# Pseudomonas aeruginosa phzF1, Trans-2,3-dihydro-3-hydroxyanthranilate isomerase

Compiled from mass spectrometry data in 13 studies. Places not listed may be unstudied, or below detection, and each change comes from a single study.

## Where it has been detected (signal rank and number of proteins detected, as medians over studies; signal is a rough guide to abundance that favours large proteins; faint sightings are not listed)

* cultured cells [rank 610 of 3100 (10 studies, middle half 290 to 760)]
* pellicle biofilm [rank 900 of 1800 (1 study)]
* cultured cells (Pseudomonas aeruginosa with Pseudomonas phage phiKZ) [rank 1900 of 3300 (1 study)]

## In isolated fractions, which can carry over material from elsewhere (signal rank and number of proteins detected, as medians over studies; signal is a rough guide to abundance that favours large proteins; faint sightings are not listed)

* cultured cells, outer membrane [rank 110 of 490 (1 study)]
* cultured cells, membranes [rank 720 of 3600 (1 study)]

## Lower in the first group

* Pseudomonas aeruginosa PA14 cultures; SsoPox W263I lactonase vs inactive SsoPox 5A8: 3.7-fold (n=4)
* Pseudomonas aeruginosa PA14 cultures; GcL lactonase vs inactive SsoPox 5A8: 6.3-fold (n=4)
* Pseudomonas aeruginosa PA14 cultures; SsoPox W263I plus GcL lactonases vs inactive SsoPox 5A8: 4.6-fold (n=4)
* Pseudomonas aeruginosa clinical isolate LESB58 grown in cation-adjusted Mueller-Hinton broth; carbenicillin (4 h) vs untreated 4 h control: 2.4-fold (n=4)
* Pseudomonas aeruginosa cultured in LB medium to early stationary phase; oxaborole-resistant mutant 5 vs wild type: 4.2-fold (n=4)
* Pseudomonas aeruginosa cultured in LB medium to early stationary phase; oxaborole-resistant mutant 7 vs wild type: 4.7-fold (n=4)
* Pseudomonas aeruginosa cultured in LB medium to early stationary phase; oxaborole-resistant mutant 10 vs wild type: 4.1-fold (n=4)
* Pseudomonas aeruginosa cultured in LB medium to early stationary phase; oxaborole-resistant mutant 11 vs wild type: quantified only in Wild type (n=4)
* Pseudomonas aeruginosa UCBPP-PA14 cells in MOPS minimal medium; nutrient-replete growth vs 48 h nitrogen starvation: 16-fold (n=4)
* Pseudomonas aeruginosa PAO1 cells; 10 µM D3 vs DMSO: 1.7-fold (n=4)